# Cricetulus griseus I79_009573 (Kin of IRRE-like protein 1)

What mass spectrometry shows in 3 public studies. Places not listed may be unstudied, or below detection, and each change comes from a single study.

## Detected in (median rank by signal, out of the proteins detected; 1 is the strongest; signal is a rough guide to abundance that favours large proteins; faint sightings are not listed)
• CHO-K1GS cells	#1500 of 4700 (1 study)
• CHO-K1 cells	#2800 of 5500 (1 study)

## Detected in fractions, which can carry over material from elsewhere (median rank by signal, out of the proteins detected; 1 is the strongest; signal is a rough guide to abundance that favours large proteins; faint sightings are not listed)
• CHO cells, subcellular fractions pooled	#1200 of 4600 (1 study)